Title: Lysophospholipase D GDPD1 (Gdpd1) in Rattus norvegicus

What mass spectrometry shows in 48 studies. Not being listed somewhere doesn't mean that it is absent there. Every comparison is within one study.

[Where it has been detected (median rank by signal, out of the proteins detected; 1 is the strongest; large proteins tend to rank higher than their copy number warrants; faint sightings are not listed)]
• cortical neurons; #990 of 4700 (1 study)
• lateral septum; #940 of 3800 (1 study)
• INS-1E cells; #1900 of 10000 (1 study)
• spinal cord; #1400 of 5500 (4 studies, 1200 to 2700)
• testis; #1200 of 2900 (3 studies, 1100 to 2000)
• spermatids; #1600 of 4200 (1 study)
• cultured neuronal cells; #1900 of 6300 (1 study)
• frontal cortex; #1900 of 5800 (2 studies, 1500 to 2200)
• nucleus accumbens; #1900 of 5900 (2 studies, 1500 to 2400)
• trigeminal ganglion; #1800 of 4800 (1 study)
• neurointermediate lobe of pituitary; #2200 of 7400 (2 studies, 1900 to 2500)
• hippocampus; #1800 of 4600 (8 studies, middle half 1600 to 2400)
• oligodendrocyte precursor cells; #1600 of 3400 (1 study)
• INS-1 832/13 cells; #1600 of 3200 (1 study)
• spinal dorsal horn; #1200 of 1700 (1 study)
• spermatocytes; #1900 of 4300 (1 study)
• cerebral cortex; #1900 of 3900 (1 study)
• prostate; #2000 of 3900 (1 study)
• brain; #1800 of 3300 (7 studies, 1200 to 2100)
• right atrium; #2500 of 5700 (1 study)
• neocortex; #1900 of 3300 (1 study)
• left atrium; #2600 of 5600 (1 study)
• left ventricle; #2500 of 5400 (1 study)
• right ventricle; #2700 of 5300 (1 study)
• medial prefrontal cortex; #2500 of 4500 (1 study)
• medial amygdala; #2500 of 4500 (1 study)
• INS-1 cells; #2700 of 5000 (1 study)
• heart; #2900 of 5500 (4 studies, 2500 to 3500)
• liver; #2800 of 4900 (2 studies, 1700 to 3800)
• heart left ventricle; #2500 of 3900 (1 study)
• cerebellum molecular layer; #3300 of 5100 (1 study)
• cardiomyocytes; #3600 of 5500 (1 study)

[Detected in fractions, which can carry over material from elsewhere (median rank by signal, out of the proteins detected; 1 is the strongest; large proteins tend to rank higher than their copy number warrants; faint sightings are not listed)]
• brain, synaptic vesicles; #490 of 3200 (1 study)
• INS-1E cells, membranes; #1300 of 9300 (1 study)
• L6 myoblasts, membranes; #1400 of 6200 (1 study)
• frontal cortex, synaptosomes; #1700 of 6700 (1 study)

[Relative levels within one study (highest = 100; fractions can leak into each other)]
• brain 100, testis 87, liver 29, heart 24, down to kidney 8
• testis 100, skeletal muscle 58, lung 26
• fractions of INS-1E cells: membranes 100, whole 59, nucleus 23

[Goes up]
• 3 days of differentiation vs undifferentiated myoblasts [membrane-enriched fraction of rat L6 myoblast cell line differentiated into myotubes]: 1.5-fold (n=3)
• 7-day myotubes vs undifferentiated myoblasts [membrane-enriched fraction of rat L6 myoblast cell line differentiated into myotubes]: 1.9-fold (n=3)

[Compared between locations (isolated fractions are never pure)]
• nucleus vs total lysate [Rattus norvegicus INS-1E cells]: 2.7-fold lower (n=3)
• liver vs brain [Rattus norvegicus]: 3.5-fold lower (n=8, technical repeats)